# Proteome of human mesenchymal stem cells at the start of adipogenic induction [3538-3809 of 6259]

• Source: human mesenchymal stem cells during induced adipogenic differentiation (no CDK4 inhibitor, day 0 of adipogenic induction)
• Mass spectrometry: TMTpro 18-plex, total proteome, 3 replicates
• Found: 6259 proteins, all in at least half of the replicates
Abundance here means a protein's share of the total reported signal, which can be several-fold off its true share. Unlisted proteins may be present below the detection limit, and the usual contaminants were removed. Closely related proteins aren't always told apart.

• KGD4 (Alpha-ketoglutarate dehydrogenase component 4) [P82909]  58 ppm
• SMARCA4 (SWI/SNF-related matrix-associated actin-dependent regulator of chromatin subfamily A member 4) [P51532]  58 ppm
• SCRN3 (Secernin-3) [Q0VDG4]  58 ppm
• METTL15 (12S rRNA N(4)-cytidine methyltransferase METTL15) [A6NJ78]  58 ppm
• TANK (TRAF family member-associated NF-kappa-B activator) [Q92844]  58 ppm
• FTSJ1 (tRNA (cytidine(32)/guanosine(34)-2'-O)-methyltransferase) [Q9UET6]  58 ppm
• NCOA3 (Nuclear receptor coactivator 3) [Q9Y6Q9]  58 ppm
• GSTT1 (Glutathione S-transferase theta-1) [P30711]  58 ppm
• TMEM9B (Transmembrane protein 9B) [Q9NQ34]  58 ppm
• HIVEP2 (Transcription factor HIVEP2) [P31629]  58 ppm
• CAMSAP1 (Calmodulin-regulated spectrin-associated protein 1) [Q5T5Y3]  58 ppm
• ATF2 (Cyclic AMP-dependent transcription factor ATF-2) [P15336]  58 ppm
• GTF2H1 (General transcription factor IIH subunit 1) [P32780]  58 ppm
• ATXN7L3B (Ataxin-7-like protein 3B) [Q96GX2]  58 ppm
• CERT1 (Ceramide transfer protein) [Q9Y5P4]  58 ppm
• EIF5A (Eukaryotic translation initiation factor 5A-1) [P63241]  58 ppm
• ABLIM3 (Actin-binding LIM protein 3) [O94929]  58 ppm
• MED6 (Mediator of RNA polymerase II transcription subunit 6) [O75586]  58 ppm
• ZFYVE1 (Zinc finger FYVE domain-containing protein 1) [Q9HBF4]  58 ppm
• ITPR1 (Inositol 1,4,5-trisphosphate-gated calcium channel ITPR1) [Q14643]  58 ppm
• SH3RF1 (E3 ubiquitin-protein ligase SH3RF1) [Q7Z6J0]  58 ppm
• CSNK2B (Casein kinase II subunit beta) [P67870]  58 ppm
• DCBLD1 (Discoidin, CUB and LCCL domain-containing protein 1) [Q8N8Z6]  58 ppm
• C1orf50 (Uncharacterized protein C1orf50) [Q9BV19]  58 ppm
• NTAN1 (Protein N-terminal asparagine amidohydrolase) [Q96AB6]  58 ppm
• HSPA12A (Heat shock 70 kDa protein 12A) [O43301]  58 ppm
• ZFAND1 (AN1-type zinc finger protein 1) [Q8TCF1]  58 ppm
• CBL (E3 ubiquitin-protein ligase CBL) [P22681]  58 ppm
• ARRB1 (Beta-arrestin-1) [P49407]  58 ppm
• PLCD1 (1-phosphatidylinositol 4,5-bisphosphate phosphodiesterase delta-1) [P51178]  58 ppm
• TDRD7 (Tudor domain-containing protein 7) [Q8NHU6]  58 ppm
• YTHDF2 (YTH domain-containing family protein 2) [Q9Y5A9]  58 ppm
• COIL (Coilin) [P38432]  58 ppm
• UBE2S (Ubiquitin-conjugating enzyme E2 S) [Q16763]  58 ppm
• GNA13 (Guanine nucleotide-binding protein subunit alpha-13) [Q14344]  58 ppm
• JCAD (Junctional cadherin 5-associated protein) [Q9P266]  58 ppm
• SLC25A12 (Electrogenic aspartate/glutamate antiporter SLC25A12, mitochondrial) [O75746]  58 ppm
• SORBS2 (Sorbin and SH3 domain-containing protein 2) [O94875]  58 ppm
• TNFAIP2 (Tumor necrosis factor alpha-induced protein 2) [Q03169]  58 ppm
• CTBP2 (C-terminal-binding protein 2) [P56545]  58 ppm
• AVEN (Cell death regulator Aven) [Q9NQS1]  58 ppm
• TERF2 (Telomeric repeat-binding factor 2) [Q15554]  58 ppm
• SARM1 (NAD(+) hydrolase SARM1) [Q6SZW1]  58 ppm
• CTU2 (Cytoplasmic tRNA 2-thiolation protein 2) [Q2VPK5]  58 ppm
• EZH2 (Histone-lysine N-methyltransferase EZH2) [Q15910]  57 ppm
• YEATS2 (YEATS domain-containing protein 2) [Q9ULM3]  57 ppm
• PHRF1 (PHD and RING finger domain-containing protein 1) [Q9P1Y6]  57 ppm
• CSF2RA (Granulocyte-macrophage colony-stimulating factor receptor subunit alpha) [P15509]  57 ppm
• PPT1 (Palmitoyl-protein thioesterase 1) [P50897]  57 ppm
• CEP85L (Centrosomal protein of 85 kDa-like) [Q5SZL2]  57 ppm
• TOR1AIP2 (Torsin-1A-interacting protein 2) [Q8NFQ8]  57 ppm
• PHPT1 (14 kDa phosphohistidine phosphatase) [Q9NRX4]  57 ppm
• FNBP1L (Formin-binding protein 1-like) [Q5T0N5]  57 ppm
• URB1 (Nucleolar pre-ribosomal-associated protein 1) [O60287]  57 ppm
• CPNE7 (Copine-7) [Q9UBL6]  57 ppm
• ITGA11 (Integrin alpha-11) [Q9UKX5]  57 ppm
• COL16A1 (Collagen alpha-1(XVI) chain) [Q07092]  57 ppm
• RHOT2 (Mitochondrial Rho GTPase 2) [Q8IXI1]  57 ppm
• QTRT2 (Queuine tRNA-ribosyltransferase accessory subunit 2) [Q9H974]  57 ppm
• ERCC3 (General transcription and DNA repair factor IIH helicase/translocase subunit XPB) [P19447]  57 ppm
• DDX60L (Probable ATP-dependent RNA helicase DDX60-like) [Q5H9U9]  57 ppm
• PPIF (Peptidyl-prolyl cis-trans isomerase F, mitochondrial) [P30405]  57 ppm
• ATRN (Attractin) [O75882]  57 ppm
• DCTPP1 (dCTP pyrophosphatase 1) [Q9H773]  57 ppm
• APBB2 (Amyloid beta precursor protein binding family B member 2) [Q92870]  57 ppm
• CYGB (Cytoglobin) [Q8WWM9]  57 ppm
• SSH3 (Protein phosphatase Slingshot homolog 3) [Q8TE77]  57 ppm
• DNAAF5 (Dynein axonemal assembly factor 5) [Q86Y56]  57 ppm
• FPGS (Folylpolyglutamate synthase, mitochondrial) [Q05932]  57 ppm
• ZFTRAF1 (Zinc finger TRAF-type-containing protein 1) [P0DTL6]  57 ppm
• BLZF1 (Golgin-45) [Q9H2G9]  57 ppm
• GNAI1 (Guanine nucleotide-binding protein G(i) subunit alpha-1) [P63096]  57 ppm
• TIGAR (Fructose-2,6-bisphosphatase TIGAR) [Q9NQ88]  57 ppm
• CHD9 (Chromodomain-helicase-DNA-binding protein 9) [Q3L8U1]  57 ppm
• ENO3 (Beta-enolase) [P13929]  57 ppm
• SULF1 (Extracellular sulfatase Sulf-1) [Q8IWU6]  57 ppm
• ATP6AP1 (V-type proton ATPase subunit S1) [Q15904]  57 ppm
• TNFRSF10D (Tumor necrosis factor receptor superfamily member 10D) [Q9UBN6]  57 ppm
• FNBP4 (Formin-binding protein 4) [Q8N3X1]  57 ppm
• MRPL14 (Large ribosomal subunit protein uL14m) [Q6P1L8]  57 ppm
• BDH1 (D-beta-hydroxybutyrate dehydrogenase, mitochondrial) [Q02338]  57 ppm
• GEMIN4 (Gem-associated protein 4) [P57678]  57 ppm
• SEPTIN6 (Septin-6) [Q14141]  56 ppm
• UAP1L1 (UDP-N-acetylhexosamine pyrophosphorylase-like protein 1) [Q3KQV9]  56 ppm
• NDUFAF1 (Complex I intermediate-associated protein 30, mitochondrial) [Q9Y375]  56 ppm
• SELENON (Selenoprotein N) [Q9NZV5]  56 ppm
• MYLK (Myosin light chain kinase, smooth muscle) [Q15746]  56 ppm
• MRPL28 (Large ribosomal subunit protein bL28m) [Q13084]  56 ppm
• PRDM2 (PR domain zinc finger protein 2) [Q13029]  56 ppm
• CRAT (Carnitine O-acetyltransferase) [P43155]  56 ppm
• NDUFS8 (NADH dehydrogenase [ubiquinone] iron-sulfur protein 8, mitochondrial) [O00217]  56 ppm
• RESF1 (Retroelement silencing factor 1) [Q9HCM1]  56 ppm
• MRPS17 (Small ribosomal subunit protein uS17m) [Q9Y2R5]  56 ppm
• LSM14B (Protein LSM14 homolog B) [Q9BX40]  56 ppm
• CUTA (Protein CutA) [O60888]  56 ppm
• RGS10 (Regulator of G-protein signaling 10) [O43665]  56 ppm
• QNG1 (Queuosine 5'-phosphate N-glycosylase/hydrolase) [Q5T6V5]  56 ppm
• TKFC (Triokinase/FMN cyclase) [Q3LXA3]  56 ppm
• AAMDC (Mth938 domain-containing protein) [Q9H7C9]  56 ppm
• SLC7A6OS (Probable RNA polymerase II nuclear localization protein SLC7A6OS) [Q96CW6]  56 ppm
• PGRMC1 (Membrane-associated progesterone receptor component 1) [O00264]  56 ppm
• CASP8 (Caspase-8) [Q14790]  56 ppm
• EXD2 (Exonuclease 3'-5' domain-containing protein 2) [Q9NVH0]  56 ppm
• REEP3 (Receptor expression-enhancing protein 3) [Q6NUK4]  56 ppm
• TYMS (Thymidylate synthase) [P04818]  56 ppm
• RICTOR (Rapamycin-insensitive companion of mTOR) [Q6R327]  56 ppm
• DAB2IP (Disabled homolog 2-interacting protein) [Q5VWQ8]  56 ppm
• TOLLIP (Toll-interacting protein) [Q9H0E2]  56 ppm
• MCUR1 (Mitochondrial calcium uniporter regulator 1) [Q96AQ8]  56 ppm
• TBC1D2 (TBC1 domain family member 2A) [Q9BYX2]  56 ppm
• SLC27A1 (Long-chain fatty acid transport protein 1) [Q6PCB7]  56 ppm
• GOLPH3L (Golgi phosphoprotein 3-like) [Q9H4A5]  56 ppm
• POLI (DNA polymerase iota) [Q9UNA4]  56 ppm
• MRPS10 (Small ribosomal subunit protein uS10m) [P82664]  56 ppm
• NIPSNAP1 (Protein NipSnap homolog 1) [Q9BPW8]  56 ppm
• ZNF318 (Zinc finger protein 318) [Q5VUA4]  56 ppm
• HCFC2 (Host cell factor 2) [Q9Y5Z7]  56 ppm
• SNIP1 (Smad nuclear-interacting protein 1) [Q8TAD8]  56 ppm
• SNRPB2 (U2 small nuclear ribonucleoprotein B'') [P08579]  55 ppm
• NHSL3 (NHS-like protein 3) [Q9P206]  55 ppm
• GFM1 (Elongation factor G, mitochondrial) [Q96RP9]  55 ppm
• ETV6 (Transcription factor ETV6) [P41212]  55 ppm
• RRAGC (Ras-related GTP-binding protein C) [Q9HB90]  55 ppm
• TRPV2 (Transient receptor potential cation channel subfamily V member 2) [Q9Y5S1]  55 ppm
• ERO1B (ERO1-like protein beta) [Q86YB8]  55 ppm
• ACTBL2 (Beta-actin-like protein 2) [Q562R1]  55 ppm
• PLEKHG4 (Puratrophin-1) [Q58EX7]  55 ppm
• GPSM1 (G-protein-signaling modulator 1) [Q86YR5]  55 ppm
• LSM5 (U6 snRNA-associated Sm-like protein LSm5) [Q9Y4Y9]  55 ppm
• PLEKHA2 (Pleckstrin homology domain-containing family A member 2) [Q9HB19]  55 ppm
• UTP3 (Something about silencing protein 10) [Q9NQZ2]  55 ppm
• SCFD2 (Sec1 family domain-containing protein 2) [Q8WU76]  55 ppm
• FEM1C (Protein fem-1 homolog C) [Q96JP0]  55 ppm
• KDM6A (Lysine-specific demethylase 6A) [O15550]  55 ppm
• PRNP (Major prion protein) [P04156]  55 ppm
• CWC27 (Spliceosome-associated protein CWC27 homolog) [Q6UX04]  55 ppm
• DHCR24 (Delta(24)-sterol reductase) [Q15392]  55 ppm
• CTSL (Procathepsin L) [P07711]  55 ppm
• CHKB (Choline/ethanolamine kinase) [Q9Y259]  55 ppm
• DHX30 (ATP-dependent RNA helicase DHX30) [Q7L2E3]  55 ppm
• DNAJC1 (DnaJ homolog subfamily C member 1) [Q96KC8]  55 ppm
• C17orf75 (Protein Njmu-R1) [Q9HAS0]  55 ppm
• NDUFA2 (NADH dehydrogenase [ubiquinone] 1 alpha subcomplex subunit 2) [O43678]  55 ppm
• MIOS (GATOR2 complex protein MIOS) [Q9NXC5]  55 ppm
• SCLY (Selenocysteine lyase) [Q96I15]  55 ppm
• HPS6 (BLOC-2 complex member HPS6) [Q86YV9]  55 ppm
• GLA (Alpha-galactosidase A) [P06280]  55 ppm
• ARMCX4 (Armadillo repeat-containing X-linked protein 4) [Q5H9R4]  55 ppm
• NDUFB8 (NADH dehydrogenase [ubiquinone] 1 beta subcomplex subunit 8, mitochondrial) [O95169]  55 ppm
• PPP2CA (Serine/threonine-protein phosphatase 2A catalytic subunit alpha isoform) [P67775]  55 ppm
• EBNA1BP2 (Probable rRNA-processing protein EBP2) [Q99848]  55 ppm
• UBQLN1 (Ubiquilin-1) [Q9UMX0]  55 ppm
• ADH1B (All-trans-retinol dehydrogenase [NAD(+)] ADH1B) [P00325]  55 ppm
• GGA3 (ADP-ribosylation factor-binding protein GGA3) [Q9NZ52]  54 ppm
• OTULIN (Ubiquitin thioesterase otulin) [Q96BN8]  54 ppm
• USP51 (Ubiquitin carboxyl-terminal hydrolase 51) [Q70EK9]  54 ppm
• AP1S1 (AP-1 complex subunit sigma-1A) [P61966]  54 ppm
• QPCTL (Glutaminyl-peptide cyclotransferase-like protein) [Q9NXS2]  54 ppm
• COMMD8 (COMM domain-containing protein 8) [Q9NX08]  54 ppm
• STAM (Signal transducing adapter molecule 1) [Q92783]  54 ppm
• BCKDHA (2-oxoisovalerate dehydrogenase subunit alpha, mitochondrial) [P12694]  54 ppm
• TIMM9 (Mitochondrial import inner membrane translocase subunit Tim9) [Q9Y5J7]  54 ppm
• GABPB1 (GA-binding protein subunit beta-1) [Q06547]  54 ppm
• KIF3A (Kinesin-like protein KIF3A) [Q9Y496]  54 ppm
• TAB2 (TGF-beta-activated kinase 1 and MAP3K7-binding protein 2) [Q9NYJ8]  54 ppm
• CEP164 (Centrosomal protein of 164 kDa) [Q9UPV0]  54 ppm
• TUBGCP5 (Gamma-tubulin complex component 5) [Q96RT8]  54 ppm
• ANAPC5 (Anaphase-promoting complex subunit 5) [Q9UJX4]  54 ppm
• CPSF3 (Cleavage and polyadenylation specificity factor subunit 3) [Q9UKF6]  54 ppm
• RHOG (Rho-related GTP-binding protein RhoG) [P84095]  54 ppm
• KDM2B (Lysine-specific demethylase 2B) [Q8NHM5]  54 ppm
• TTC13 (Tetratricopeptide repeat protein 13) [Q8NBP0]  54 ppm
• ATP1B1 (Sodium/potassium-transporting ATPase subunit beta-1) [P05026]  54 ppm
• ATG2A (Autophagy-related protein 2 homolog A) [Q2TAZ0]  54 ppm
• COX7A2 (Cytochrome c oxidase subunit 7A2, mitochondrial) [P14406]  54 ppm
• USP13 (Ubiquitin carboxyl-terminal hydrolase 13) [Q92995]  54 ppm
• ANGPT1 (Angiopoietin-1) [Q15389]  54 ppm
• CDK1 (Cyclin-dependent kinase 1) [P06493]  54 ppm
• TXNRD2 (Thioredoxin reductase 2, mitochondrial) [Q9NNW7]  54 ppm
• AUP1 (Lipid droplet-regulating VLDL assembly factor AUP1) [Q9Y679]  54 ppm
• RGS3 (Regulator of G-protein signaling 3) [P49796]  54 ppm
• CDC123 (Translation initiation factor eIF2 assembly protein) [O75794]  54 ppm
• MYH7 (Myosin-7) [P12883]  54 ppm
• PRDX4 (Peroxiredoxin-4) [Q13162]  54 ppm
• LRRC8C (Volume-regulated anion channel subunit LRRC8C) [Q8TDW0]  54 ppm
• PPIP5K2 (Inositol hexakisphosphate and diphosphoinositol-pentakisphosphate kinase 2) [O43314]  54 ppm
• GPAA1 (GPI-anchor transamidase component GPAA1) [O43292]  54 ppm
• HPF1 (Histone PARylation factor 1) [Q9NWY4]  53 ppm
• GATAD2B (Transcriptional repressor p66-beta) [Q8WXI9]  53 ppm
• BMPER (BMP-binding endothelial regulator protein) [Q8N8U9]  53 ppm
• SGTB (Small glutamine-rich tetratricopeptide repeat-containing protein beta) [Q96EQ0]  53 ppm
• TXLNG (Gamma-taxilin) [Q9NUQ3]  53 ppm
• SLIT2 (Slit homolog 2 protein) [O94813]  53 ppm
• R3HDM1 (R3H domain-containing protein 1) [Q15032]  53 ppm
• LAMP2 (Lysosome-associated membrane glycoprotein 2) [P13473]  53 ppm
• PDHX (Pyruvate dehydrogenase protein X component, mitochondrial) [O00330]  53 ppm
• POGLUT1 (Protein O-glucosyltransferase 1) [Q8NBL1]  53 ppm
• TMED7 (Transmembrane emp24 domain-containing protein 7) [Q9Y3B3]  53 ppm
• COX6B1 (Cytochrome c oxidase subunit 6B1) [P14854]  53 ppm
• GLUL (Glutamine synthetase) [P15104]  53 ppm
• EPM2AIP1 (EPM2A-interacting protein 1) [Q7L775]  53 ppm
• CHD6 (Chromodomain-helicase-DNA-binding protein 6) [Q8TD26]  53 ppm
• ARHGAP5 (Rho GTPase-activating protein 5) [Q13017]  53 ppm
• IMP3 (U3 small nucleolar ribonucleoprotein protein IMP3) [Q9NV31]  53 ppm
• TPMT (Thiopurine S-methyltransferase) [P51580]  53 ppm
• PRPF39 (Pre-mRNA-processing factor 39) [Q86UA1]  53 ppm
• SIPA1 (Signal-induced proliferation-associated protein 1) [Q96FS4]  53 ppm
• NEB (Nebulin) [P20929]  52 ppm
• APBA1 (Amyloid-beta A4 precursor protein-binding family A member 1) [Q02410]  52 ppm
• RFX5 (DNA-binding protein RFX5) [P48382]  52 ppm
• NOB1 (RNA-binding protein NOB1) [Q9ULX3]  52 ppm
• LRRC14 (Leucine-rich repeat-containing protein 14) [Q15048]  52 ppm
• NAPRT (Nicotinate phosphoribosyltransferase) [Q6XQN6]  52 ppm
• MAN2C1 (Alpha-mannosidase 2C1) [Q9NTJ4]  52 ppm
• SMIM12 (Small integral membrane protein 12) [Q96EX1]  52 ppm
• UBE2R2 (Ubiquitin-conjugating enzyme E2 R2) [Q712K3]  52 ppm
• CNTROB (Centrobin) [Q8N137]  52 ppm
• PYCR1 (Pyrroline-5-carboxylate reductase 1, mitochondrial) [P32322]  52 ppm
• NUP37 (Nucleoporin Nup37) [Q8NFH4]  52 ppm
• EXOSC9 (Exosome complex component RRP45) [Q06265]  52 ppm
• SMG7 (Nonsense-mediated mRNA decay factor SMG7) [Q92540]  52 ppm
• MYH13 (Myosin-13) [Q9UKX3]  52 ppm
• SIRT2 (NAD-dependent protein deacetylase sirtuin-2) [Q8IXJ6]  52 ppm
• WBP2 (WW domain-binding protein 2) [Q969T9]  52 ppm
• PDCD10 (Programmed cell death protein 10) [Q9BUL8]  52 ppm
• ALDH1A3 (Retinaldehyde dehydrogenase 3) [P47895]  52 ppm
• TXNIP (Thioredoxin-interacting protein) [Q9H3M7]  52 ppm
• MICA (MHC class I polypeptide-related sequence A) [Q29983]  52 ppm
• EVI5 (Ecotropic viral integration site 5 protein homolog) [O60447]  52 ppm
• EVI5L (EVI5-like protein) [Q96CN4]  52 ppm
• PPP2R1B (Serine/threonine-protein phosphatase 2A 65 kDa regulatory subunit A beta isoform) [P30154]  52 ppm
• CFAP298 (Cilia- and flagella-associated protein 298) [P57076]  52 ppm
• STX4 (Syntaxin-4) [Q12846]  52 ppm
• ECSIT (Evolutionarily conserved signaling intermediate in Toll pathway, mitochondrial) [Q9BQ95]  52 ppm
• DHX58 (ATP-dependent RNA helicase DHX58) [Q96C10]  52 ppm
• ZC3HAV1L (Zinc finger CCCH-type antiviral protein 1-like) [Q96H79]  52 ppm
• GPR107 (Protein GPR107) [Q5VW38]  52 ppm
• MRPS9 (Small ribosomal subunit protein uS9m) [P82933]  52 ppm
• USP39 (Ubiquitin carboxyl-terminal hydrolase 39) [Q53GS9]  52 ppm
• TRMT44 (Probable tRNA (uracil-O(2)-)-methyltransferase) [Q8IYL2]  52 ppm
• MCM3AP (Germinal-center associated nuclear protein) [O60318]  52 ppm
• VWA5A (von Willebrand factor A domain-containing protein 5A) [O00534]  52 ppm
• CRYZL1 (Quinone oxidoreductase-like protein 1) [O95825]  52 ppm
• VPS25 (Vacuolar protein-sorting-associated protein 25) [Q9BRG1]  52 ppm
• GPATCH1 (G patch domain-containing protein 1) [Q9BRR8]  52 ppm
• MAP4K2 (Mitogen-activated protein kinase kinase kinase kinase 2) [Q12851]  52 ppm
• ZFP91 (E3 ubiquitin-protein ligase ZFP91) [Q96JP5]  52 ppm
• DCP1B (mRNA-decapping enzyme 1B) [Q8IZD4]  52 ppm
• CLINT1 (Clathrin interactor 1) [Q14677]  52 ppm
• MAP4K3 (Mitogen-activated protein kinase kinase kinase kinase 3) [Q8IVH8]  51 ppm
• VASN (Vasorin) [Q6EMK4]  51 ppm
• SAMD1 (Sterile alpha motif domain-containing protein 1) [Q6SPF0]  51 ppm
• LIN7C (Protein lin-7 homolog C) [Q9NUP9]  51 ppm
• RRAS2 (Ras-related protein R-Ras2) [P62070]  51 ppm
• CORO6 (Coronin-6) [Q6QEF8]  51 ppm
• MGAT4B (Alpha-1,3-mannosyl-glycoprotein 4-beta-N-acetylglucosaminyltransferase B) [Q9UQ53]  51 ppm
• PAFAH1B1 (Platelet-activating factor acetylhydrolase IB subunit beta) [P43034]  51 ppm
• MRPL45 (Large ribosomal subunit protein mL45) [Q9BRJ2]  51 ppm
• RNF31 (E3 ubiquitin-protein ligase RNF31) [Q96EP0]  51 ppm
• BPNT1 (3'(2'),5'-bisphosphate nucleotidase 1) [O95861]  51 ppm
• ZNF516 (Zinc finger protein 516) [Q92618]  51 ppm
• MXRA5 (Matrix-remodeling-associated protein 5) [Q9NR99]  51 ppm
• RUSF1 (RUS family member 1) [Q96GQ5]  51 ppm
• SORCS2 (VPS10 domain-containing receptor SorCS2) [Q96PQ0]  51 ppm
• TYK2 (Non-receptor tyrosine-protein kinase TYK2) [P29597]  51 ppm
• CEP192 (Centrosomal protein of 192 kDa) [Q8TEP8]  51 ppm
• ZNF512B (Zinc finger protein 512B) [Q96KM6]  51 ppm
• GOSR1 (Golgi SNAP receptor complex member 1) [O95249]  51 ppm
• WDR13 (WD repeat-containing protein 13) [Q9H1Z4]  51 ppm
• FOXRED1 (FAD-dependent oxidoreductase domain-containing protein 1) [Q96CU9]  51 ppm
• HACE1 (E3 ubiquitin-protein ligase HACE1) [Q8IYU2]  51 ppm
• TMEM131 (Transmembrane protein 131) [Q92545]  51 ppm